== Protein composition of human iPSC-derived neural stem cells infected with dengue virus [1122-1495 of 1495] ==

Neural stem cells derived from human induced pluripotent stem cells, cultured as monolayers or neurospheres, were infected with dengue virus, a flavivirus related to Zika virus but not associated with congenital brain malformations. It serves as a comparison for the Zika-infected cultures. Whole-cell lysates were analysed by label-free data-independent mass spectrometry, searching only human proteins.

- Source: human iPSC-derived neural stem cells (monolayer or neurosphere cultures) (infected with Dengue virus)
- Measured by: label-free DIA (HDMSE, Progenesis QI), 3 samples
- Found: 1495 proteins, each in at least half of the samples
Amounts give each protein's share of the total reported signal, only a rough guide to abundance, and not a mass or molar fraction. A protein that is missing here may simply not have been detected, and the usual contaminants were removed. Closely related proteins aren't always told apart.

Rank	Gene name	Description	Share (ppm)
1122	BICDL2	BICD family-like cargo adapter 2	75
1123	MACROH2A2	Core histone macro-H2A.2	75
1124	PIN1	Peptidyl-prolyl cis-trans isomerase NIMA-interacting 1	75
1125	ARPC1A	Actin-related protein 2/3 complex subunit 1A	75
1126	SF3B6	Splicing factor 3B subunit 6	75
1127	TSN	Translin	74
1128	DDX50	ATP-dependent RNA helicase DDX50	74
1129	PHF6	PHD finger protein 6	74
1130	GLG1	Golgi apparatus protein 1	74
1131	NDUFS3	NADH dehydrogenase [ubiquinone] iron-sulfur protein 3, mitochondrial	73
1132	FBLL1/FBL	RNA 2'-O-methyltransferase FBLL1	73
1133	CNBP	CCHC-type zinc finger nucleic acid binding protein	73
1134	CRNN	Cornulin	73
1135	CTPS2	CTP synthase 2	72
1136	PYGM	Glycogen phosphorylase, muscle form	72
1137	PGK2	Phosphoglycerate kinase 2	72
1138	NDUFV1	NADH dehydrogenase [ubiquinone] flavoprotein 1, mitochondrial	72
1139	DNAJA1	DnaJ homolog subfamily A member 1	72
1140	PNN	Pinin	72
1141	TRPV5	Transient receptor potential cation channel subfamily V member 5	71
1142	RXRA	Retinoic acid receptor RXR-alpha	71
1143	CRIP2	Cysteine-rich protein 2	71
1144	PGAM4	Probable phosphoglycerate mutase 4	71
1145	NUCKS1	Nuclear ubiquitous casein and cyclin-dependent kinase substrate 1	70
1146	SKP1	S-phase kinase-associated protein 1	70
1147	LMAN1	Protein ERGIC-53	70
1148	NSUN2	RNA cytosine C(5)-methyltransferase NSUN2	70
1149	ME2	NAD-dependent malic enzyme, mitochondrial	69
1150	MAP3K10	Mitogen-activated protein kinase kinase kinase 10	69
1151	XIRP2	Xin actin-binding repeat-containing protein 2	69
1152	UGP2	UTP--glucose-1-phosphate uridylyltransferase	69
1153	CBS	Cystathionine beta-synthase	69
1154	GLI1	Zinc finger protein GLI1	68
1155	TCEAL3	Transcription elongation factor A protein-like 3	68
1156	ARHGAP6	Rho GTPase-activating protein 6	68
1157	COX4I1	Cytochrome c oxidase subunit 4 isoform 1, mitochondrial	68
1158	CPSF7	Cleavage and polyadenylation specificity factor subunit 7	67
1159	ARF4	ADP-ribosylation factor 4	67
1160	ATP6V1A	V-type proton ATPase catalytic subunit A	67
1161	PPP2R5E	Serine/threonine-protein phosphatase 2A 56 kDa regulatory subunit epsilon isoform	67
1162	ISOC2	Isochorismatase domain-containing protein 2	67
1163	KIF5A	Kinesin heavy chain isoform 5A	66
1164	GFAP	Glial fibrillary acidic protein	66
1165	DDT/DDTL	D-dopachrome decarboxylase	66
1166	GM2A	Ganglioside GM2 activator	65
1167	ST13P4	Putative protein FAM10A4	65
1168	U2AF1	Splicing factor U2AF 35 kDa subunit	65
1169	EIF3E	Eukaryotic translation initiation factor 3 subunit E	65
1170	RAB39B	Ras-related protein Rab-39B	65
1171	ENAH	Protein enabled homolog	64
1172	CDK17	Cyclin-dependent kinase 17	64
1173	USP10	Ubiquitin carboxyl-terminal hydrolase 10	63
1174	SNRPG/SNRPGP15	Small nuclear ribonucleoprotein G	63
1175	RAB4B	Ras-related protein Rab-4B	62
1176	ADD1	Alpha-adducin	62
1177	RAB12	Ras-related protein Rab-12	62
1178	CNTNAP4	Contactin-associated protein-like 4	62
1179	DRG1	Developmentally-regulated GTP-binding protein 1	61
1180	DNAH17	Dynein axonemal heavy chain 17	61
1181	COPS2	COP9 signalosome complex subunit 2	61
1182	TAGLN2	Transgelin-2	61
1183	TUBA4B	Tubulin-like protein alpha-4B	61
1184	DYNC2H1	Cytoplasmic dynein 2 heavy chain 1	60
1185	ATP13A4	Probable cation-transporting ATPase 13A4	60
1186	APEH	Acylamino-acid-releasing enzyme	59
1187	MRPL40	Large ribosomal subunit protein mL40	59
1188	ACTN3	Alpha-actinin-3	59
1189	PPM1G	Protein phosphatase 1G	59
1190	TTLL12	Tubulin--tyrosine ligase-like protein 12	58
1191	PLD3	5'-3' exonuclease PLD3	58
1192	KAT2B	Histone acetyltransferase KAT2B	58
1193	DCTN1	Dynactin subunit 1	58
1194	HSPA1L	Heat shock 70 kDa protein 1-like	57
1195	RFC2	Replication factor C subunit 2	57
1196	ASL	Argininosuccinate lyase	57
1197	CDC5L	Cell division cycle 5-like protein	57
1198	TIMM44	Mitochondrial import inner membrane translocase subunit TIM44	56
1199	RAB3D/RAB3A	Ras-related protein Rab-3D	56
1200	ZNF878	Zinc finger protein 878	56
1201	SPOCK1	Testican-1	56
1202	ZC3H11B	Zinc finger CCCH domain-containing protein 11B	56
1203	MAP2K2	Dual specificity mitogen-activated protein kinase kinase 2	56
1204	FUBP3	Far upstream element-binding protein 3	56
1205	LASP1	LIM and SH3 domain protein 1	56
1206	DNAH9	Dynein axonemal heavy chain 9	55
1207	SDHA	Succinate dehydrogenase [ubiquinone] flavoprotein subunit, mitochondrial	55
1208	PPP1R3B	Protein phosphatase 1 regulatory subunit 3B	55
1209	MTBP	Mdm2-binding protein	54
1210	SRPRB	Signal recognition particle receptor subunit beta	54
1211	POLR2G	DNA-directed RNA polymerase II subunit RPB7	54
1212	CDK14	Cyclin-dependent kinase 14	54
1213	GNB2	Guanine nucleotide-binding protein G(I)/G(S)/G(T) subunit beta-2	54
1214	RPL3L	Ribosomal protein uL3-like	54
1215	CNTN4	Contactin-4	53
1216	TXNDC12	Thioredoxin domain-containing protein 12	53
1217	TIPRL	TIP41-like protein	53
1218	NAE1	NEDD8-activating enzyme E1 regulatory subunit	53
1219	GORASP2	Golgi reassembly-stacking protein 2	53
1220	NMD3	60S ribosomal export protein NMD3	53
1221	RBM8A	RNA-binding protein 8A	53
1222	COPG2	Coatomer subunit gamma-2	53
1223	ATP6V1B2/ATP6V1B1	V-type proton ATPase subunit B, brain isoform	53
1224	SNRNP40	U5 small nuclear ribonucleoprotein 40 kDa protein	52
1225	ITGB1	Integrin beta-1	52
1226	GGCT	Gamma-glutamylcyclotransferase	51
1227	CDC73	Parafibromin	51
1228	GRN	Progranulin	51
1229	KCNIP2	A-type potassium channel modulatory protein KCNIP2	51
1230	AP2B1	AP-2 complex subunit beta	51
1231	TPM2	Tropomyosin beta chain	51
1232	NLRP7	NACHT, LRR and PYD domains-containing protein 7	51
1233	NAGLU	Alpha-N-acetylglucosaminidase	50
1234	KIF5C	Kinesin heavy chain isoform 5C	50
1235	RSF1	Remodeling and spacing factor 1	50
1236	PAPSS1	Bifunctional 3'-phosphoadenosine 5'-phosphosulfate synthase 1	49
1237	LSM3	U6 snRNA-associated Sm-like protein LSm3	49
1238	ACTR3B	Actin-related protein 3B	49
1239	UPF1	Regulator of nonsense transcripts 1	49
1240	TFG	Protein TFG	49
1241	CHD4	Chromodomain-helicase-DNA-binding protein 4	49
1242	PDAP1	28 kDa heat- and acid-stable phosphoprotein	48
1243	SH3KBP1	SH3 domain-containing kinase-binding protein 1	48
1244	RHOC	Rho-related GTP-binding protein RhoC	48
1245	DPY30	Protein dpy-30 homolog	48
1246	OGDH	2-oxoglutarate dehydrogenase complex component E1	47
1247	PROX2	Prospero homeobox protein 2	47
1248	UBQLN1	Ubiquilin-1	47
1249	EIF3L	Eukaryotic translation initiation factor 3 subunit L	47
1250	MAGOH/MAGOHB	Protein mago nashi homolog	47
1251	COPG1	Coatomer subunit gamma-1	47
1252	OXSR1	Serine/threonine-protein kinase OSR1	46
1253	CENPE	Centromere-associated protein E	46
1254	GLB1L3	Beta-galactosidase-1-like protein 3	46
1255	PYGL	Glycogen phosphorylase, liver form	46
1256	NSDHL	Sterol-4-alpha-carboxylate 3-dehydrogenase, decarboxylating	46
1257	GOT1	Aspartate aminotransferase, cytoplasmic	46
1258	UBE2V2	Ubiquitin-conjugating enzyme E2 variant 2	46
1259	COPE	Coatomer subunit epsilon	45
1260	ACOX3	Peroxisomal acyl-coenzyme A oxidase 3	45
1261	TMED9/TMED4	Transmembrane emp24 domain-containing protein 9	45
1262	STXBP2	Syntaxin-binding protein 2	44
1263	RBMXL2	RNA-binding motif protein, X-linked-like-2	44
1264	LPO	Lactoperoxidase	44
1265	AP1G1	AP-1 complex subunit gamma-1	44
1266	VPS26A	Vacuolar protein sorting-associated protein 26A	44
1267	RAB15	Ras-related protein Rab-15	44
1268	ALDH1B1	Aldehyde dehydrogenase X, mitochondrial	44
1269	HDLBP	Vigilin	43
1270	FBXL19	F-box/LRR-repeat protein 19	43
1271	SNX32	Sorting nexin-32	43
1272	ANP32E	Acidic leucine-rich nuclear phosphoprotein 32 family member E	43
1273	TMSB15A/TMSB15B	Thymosin beta-15A	42
1274	TCEA1	Transcription elongation factor A protein 1	42
1275	USP14	Ubiquitin carboxyl-terminal hydrolase 14	42
1276	RALYL	RNA-binding Raly-like protein	42
1277	CCDC136	Coiled-coil domain-containing protein 136	42
1278	RAB4A	Ras-related protein Rab-4A	41
1279	LSM7	U6 snRNA-associated Sm-like protein LSm7	41
1280	DCX	Neuronal migration protein doublecortin	41
1281	ASAP2	Arf-GAP with SH3 domain, ANK repeat and PH domain-containing protein 2	41
1282	NSFL1C	NSFL1 cofactor p47	41
1283	RBMXL3	RNA-binding motif protein, X-linked-like-3	41
1284	CSDE1	Cold shock domain-containing protein E1	41
1285	GPS1	COP9 signalosome complex subunit 1	40
1286	GNAT3	Guanine nucleotide-binding protein G(t) subunit alpha-3	40
1287	MEOX2	Homeobox protein MOX-2	39
1288	KRT7	Keratin, type II cytoskeletal 7	39
1289	SMPD3	Sphingomyelin phosphodiesterase 3	39
1290	LPCAT1	Lysophosphatidylcholine acyltransferase 1	39
1291	TIA1	Cytotoxic granule associated RNA binding protein TIA1	39
1292	KPNA4	Importin subunit alpha-3	38
1293	NUBP2	Cytosolic Fe-S cluster assembly factor NUBP2	38
1294	RPL37A/RPL37AP8	Large ribosomal subunit protein eL43	37
1295	SAR1B	Small COPII coat GTPase SAR1B	37
1296	RILP	Rab-interacting lysosomal protein	37
1297	EIF4G3	Eukaryotic translation initiation factor 4 gamma 3	37
1298	PPIL1	Peptidyl-prolyl cis-trans isomerase-like 1	37
1299	DAPK3	Death-associated protein kinase 3	37
1300	GSTM2	Glutathione S-transferase Mu 2	36
1301	CIRBP	Cold-inducible RNA-binding protein	36
1302	BCL9L	B-cell CLL/lymphoma 9-like protein	36
1303	SRSF5	Serine/arginine-rich splicing factor 5	36
1304	KPNA3	Importin subunit alpha-4	36
1305	EIF2A	Eukaryotic translation initiation factor 2A	35
1306	RBMXL1	RNA binding motif protein, X-linked-like-1	35
1307	SLC25A13	Electrogenic aspartate/glutamate antiporter SLC25A13, mitochondrial	35
1308	TASOR2	Protein TASOR 2	35
1309	DCLK1	Serine/threonine-protein kinase DCLK1	35
1310	RALB	Ras-related protein Ral-B	35
1311	SRSF11	Serine/arginine-rich splicing factor 11	35
1312	LARP7	La-related protein 7	35
1313	DAG1	Dystroglycan 1	34
1314	ACADM	Medium-chain specific acyl-CoA dehydrogenase, mitochondrial	34
1315	PXDC1	PX domain-containing protein 1	34
1316	DES	Desmin	34
1317	LGALS4	Galectin-4	33
1318	LUC7L2	Putative RNA-binding protein Luc7-like 2	33
1319	TIMM13	Mitochondrial import inner membrane translocase subunit Tim13	33
1320	DARS2	Aspartate--tRNA ligase, mitochondrial	33
1321	PSMA3	Proteasome subunit alpha type-3	33
1322	RNPS1	RNA-binding protein with serine-rich domain 1	33
1323	CCDC57	Coiled-coil domain-containing protein 57	33
1324	HDHD3	Haloacid dehalogenase-like hydrolase domain-containing protein 3	32
1325	CFL2	Cofilin-2	32
1326	CDS2	Phosphatidate cytidylyltransferase 2	32
1327	ABAT	4-aminobutyrate aminotransferase, mitochondrial	32
1328	HAT1	Histone acetyltransferase type B catalytic subunit	32
1329	THRAP3	Thyroid hormone receptor-associated protein 3	32
1330	AK2	Adenylate kinase 2, mitochondrial	32
1331	TUBAL3	Tubulin alpha chain-like 3	32
1332	KLC1	Kinesin light chain 1	31
1333	RPS4Y2	Small ribosomal subunit protein eS4, Y isoform 2	31
1334	DEUP1	Deuterosome assembly protein 1	31
1335	POLR2E	DNA-directed RNA polymerases I, II, and III subunit RPABC1	31
1336	H1-0	Histone H1.0	31
1337	SLIRP	SRA stem-loop-interacting RNA-binding protein, mitochondrial	30
1338	FAM209B	Protein FAM209B	30
1339	POLR2C	DNA-directed RNA polymerase II subunit RPB3	30
1340	TIMM8B	Mitochondrial import inner membrane translocase subunit Tim8 B	29
1341	PPP2R2B	Serine/threonine-protein phosphatase 2A 55 kDa regulatory subunit B beta isoform	29
1342	SLC25A24	Mitochondrial adenyl nucleotide antiporter SLC25A24	29
1343	TRMT1L	tRNA (guanine(27)-N(2))-dimethyltransferase	29
1344	MAP2K4	Dual specificity mitogen-activated protein kinase kinase 4	28
1345	MOGS	Mannosyl-oligosaccharide glucosidase	28
1346	ERLIN1	Erlin-1	28
1347	ANKMY1	Ankyrin repeat and MYND domain-containing protein 1	28
1348	CNGA3	Cyclic nucleotide-gated channel alpha-3	27
1349	NLRP8	NACHT, LRR and PYD domains-containing protein 8	27
1350	MX2	Interferon-induced GTP-binding protein Mx2	27
1351	RAB18	Ras-related protein Rab-18	27
1352	GLUD2	Glutamate dehydrogenase 2, mitochondrial	27
1353	GNB4	Guanine nucleotide-binding protein subunit beta-4	27
1354	EIF3D	Eukaryotic translation initiation factor 3 subunit D	27
1355	LRRC40	Leucine-rich repeat-containing protein 40	26
1356	DBNL	Drebrin-like protein	26
1357	DNAJC7	DnaJ homolog subfamily C member 7	26
1358	NOSIP	Nitric oxide synthase-interacting protein	26
1359	RPL34	Large ribosomal subunit protein eL34	26
1360	MICB	MHC class I polypeptide-related sequence B	26
1361	STK38L	Serine/threonine-protein kinase 38-like	26
1362	PREX2	Phosphatidylinositol 3,4,5-trisphosphate-dependent Rac exchanger 2 protein	26
1363	RAP1GAP	Rap1 GTPase-activating protein 1	25
1364	NBPF6/NBPF4	NBPF family member NBPF6	25
1365	CCDC88A	Girdin	25
1366	MAPK1	Mitogen-activated protein kinase 1	25
1367	SLC25A5	ADP/ATP translocase 2	24
1368	HGH1	Protein HGH1 homolog	24
1369	PPARD	Peroxisome proliferator-activated receptor delta	24
1370	AP2A1	AP-2 complex subunit alpha-1	24
1371	ERVK-10	Endogenous retrovirus group K member 10 Pol protein	23
1372	MTAP	S-methyl-5'-thioadenosine phosphorylase	23
1373	SSR4	Translocon-associated protein subunit delta	23
1374	RRM2	Ribonucleoside-diphosphate reductase subunit M2	23
1375	PUS7	Pseudouridylate synthase 7 homolog	22
1376	FYCO1	FYVE and coiled-coil domain-containing protein 1	22
1377	CDC42BPB/METTL15	Serine/threonine-protein kinase MRCK beta	22
1378	C12orf57	Protein C10	21
1379	PRAF2	PRA1 family protein 2	21
1380	DLAT	Dihydrolipoyllysine-residue acetyltransferase component of pyruvate dehydrogenase complex, mitochondrial	21
1381	KPNA1	Importin subunit alpha-5	21
1382	ADRM1	Proteasomal ubiquitin receptor ADRM1	21
1383	HMGB1P1	High mobility group protein B1-like 1	21
1384	PPP4R2	Serine/threonine-protein phosphatase 4 regulatory subunit 2	21
1385	SEC11A	Signal peptidase complex catalytic subunit SEC11A	20
1386	DCAF7	DDB1- and CUL4-associated factor 7	20
1387	NDRG3	Protein NDRG3	20
1388	SPAG1/STUB1	Sperm-associated antigen 1	20
1389	FGFR4/FGFR1	Fibroblast growth factor receptor 4	20
1390	HSDL1	Inactive hydroxysteroid dehydrogenase-like protein 1	20
1391	LRRN1	Leucine-rich repeat neuronal protein 1	20
1392	TRPM4	Transient receptor potential cation channel subfamily M member 4	20
1393	RIC8A	Chaperone Ric-8A	20
1394	HSP90AB4P	Putative heat shock protein HSP 90-beta 4	20
1395	ROBO1	Roundabout homolog 1	19
1396	GNA13	Guanine nucleotide-binding protein subunit alpha-13	19
1397	PDGFRA	Platelet-derived growth factor receptor alpha	19
1398	USP34	Ubiquitin carboxyl-terminal hydrolase 34	19
1399	GRHPR	Glyoxylate reductase/hydroxypyruvate reductase	19
1400	PCK2	Phosphoenolpyruvate carboxykinase [GTP], mitochondrial	19
1401	SEPTIN11	Septin-11	19
1402	TRAF5	TNF receptor-associated factor 5	19
1403	POTEE/POTEF	POTE ankyrin domain family member E	18
1404	DPYS	Dihydropyrimidinase	18
1405	SCFD2	Sec1 family domain-containing protein 2	18
1406	NEFL	Neurofilament light polypeptide	18
1407	PFDN5	Prefoldin subunit 5	17
1408	RNF2	E3 ubiquitin-protein ligase RING2	17
1409	BTAF1	TATA-binding protein-associated factor 172	17
1410	EPHB4	Ephrin type-B receptor 4	17
1411	SPEN	Msx2-interacting protein	17
1412	CDK2	Cyclin-dependent kinase 2	17
1413	RAB3C	Ras-related protein Rab-3C	17
1414	HSPA2	Heat shock-related 70 kDa protein 2	16
1415	TOP1	DNA topoisomerase 1	16
1416	MAP2K1	Dual specificity mitogen-activated protein kinase kinase 1	16
1417	GSDMC	Gasdermin-C	16
1418	RAD51B	DNA repair protein RAD51 homolog 2	16
1419	PPP2R2D	Serine/threonine-protein phosphatase 2A 55 kDa regulatory subunit B delta isoform	16
1420	HS6ST1	Heparan-sulfate 6-O-sulfotransferase 1	16
1421	CASP8AP2	CASP8-associated protein 2	16
1422	PHF5A	PHD finger-like domain-containing protein 5A	16
1423	H1-4	Histone H1.4	15
1424	CEP170P1	Cep170-like protein	15
1425	CCDC92	Coiled-coil domain-containing protein 92	15
1426	CYC1	Cytochrome c1, heme protein, mitochondrial	15
1427	TMEM131L	Transmembrane protein 131-like	15
1428	PDGFRB	Platelet-derived growth factor receptor beta	15
1429	LDHA	L-lactate dehydrogenase A chain	15
1430	ABCB6	ATP-binding cassette sub-family B member 6	14
1431	AKR7A2/AKR7L	Aflatoxin B1 aldehyde reductase member 2	13
1432	XPO5	Exportin-5	13
1433	FARP2	FERM, ARHGEF and pleckstrin domain-containing protein 2	13
1434	PROB1	Proline-rich basic protein 1	13
1435	RAB13	Ras-related protein Rab-13	13
1436	GLCE	D-glucuronyl C5-epimerase	12
1437	GRK3	G protein-coupled receptor kinase 3	12
1438	WDR87	WD repeat-containing protein 87	12
1439	PDHB	Pyruvate dehydrogenase E1 component subunit beta, mitochondrial	12
1440	ALYREF	THO complex subunit 4	12
1441	GSTM1	Glutathione S-transferase Mu 1	12
1442	ACO1	Cytoplasmic aconitate hydratase	11
1443	PCBP4	Poly(rC)-binding protein 4	11
1444	TMOD3	Tropomodulin-3	11
1445	NBEA	Neurobeachin	10
1446	FKBP3	Peptidyl-prolyl cis-trans isomerase FKBP3	10
1447	RPS27A	Ubiquitin-ribosomal protein eS31 fusion protein	10
1448	PGRMC2	Membrane-associated progesterone receptor component 2	9.9
1449	ACTA2/ACTG2	Actin, aortic smooth muscle	9.7
1450	RPL35A	Large ribosomal subunit protein eL33	9.3
1451	PANK2	Pantothenate kinase 2, mitochondrial	9.3
1452	LHX2	LIM/homeobox protein Lhx2	9.2
1453	AP3B2	AP-3 complex subunit beta-2	8.9
1454	DEPDC1B	DEP domain-containing protein 1B	8.5
1455	RSAD2	S-adenosylmethionine-dependent nucleotide dehydratase RSAD2	8.1
1456	FLNC	Filamin-C	7.6
1457	ZNF428	Zinc finger protein 428	7.6
1458	UBQLN2	Ubiquilin-2	7.5
1459	IL1RL1	Interleukin-1 receptor-like 1	7.2
1460	ERMN	Ermin	7.1
1461	EML2	Echinoderm microtubule-associated protein-like 2	7
1462	RPS4Y1	Small ribosomal subunit protein eS4, Y isoform 1	6.9
1463	EIF1AX/EIF1AY	Eukaryotic translation initiation factor 1A, X-chromosomal	6.5
1464	H2BC20P/H2BC19P	Putative histone H2B type 2-C	6.5
1465	LLGL1	Lethal(2) giant larvae protein homolog 1	6.4
1466	APOL4	Apolipoprotein L4	6.3
1467	RAB19	Ras-related protein Rab-19	6.3
1468	HNRNPLL	Heterogeneous nuclear ribonucleoprotein L-like	6.1
1469	HPCAL1/NCALD	Hippocalcin-like protein 1	5.7
1470	NOSTRIN	Nostrin	5.5
1471	PPP5C	Serine/threonine-protein phosphatase 5	5.2
1472	DDX3Y	ATP-dependent RNA helicase DDX3Y	5
1473	MAP1A	Microtubule-associated protein 1A	4.9
1474	SRSF6	Serine/arginine-rich splicing factor 6	4.1
1475	TBC1D25	TBC1 domain family member 25	3.9
1476	RANBP3	Ran-binding protein 3	3.8
1477	FAM90A1	Protein FAM90A1	3.8
1478	LRRC23	Leucine-rich repeat-containing protein 23	3.2
1479	ARL8B	ADP-ribosylation factor-like protein 8B	3.1
1480	RPS6KA5	Ribosomal protein S6 kinase alpha-5	2.8
1481	NCSTN	Nicastrin	2.6
1482	SUGP2	SURP and G-patch domain-containing protein 2	2.5
1483	MAT1A	S-adenosylmethionine synthase isoform type-1	2.1
1484	NHERF1	Na(+)/H(+) exchange regulatory cofactor NHE-RF1	2
1485	VWA3B	von Willebrand factor A domain-containing protein 3B	1.9
1486	RAB37	Ras-related protein Rab-37	1.9
1487	RALA	Ras-related protein Ral-A	1.8
1488	CRLF3	Cytokine receptor-like factor 3	1.7
1489	EDF1	Endothelial differentiation-related factor 1	1.5
1490	NPEPPSL1	Puromycin-sensitive aminopeptidase-like protein	1.5
1491	FGFBP3	Fibroblast growth factor-binding protein 3	1.3
1492	FARSB	Phenylalanine--tRNA ligase beta subunit	1.1
1493	ILVBL	2-hydroxyacyl-CoA lyase 2	1
1494	TDRD6	Tudor domain-containing protein 6	0.83
1495	CAMK2A	Calcium/calmodulin-dependent protein kinase type II subunit alpha	0.78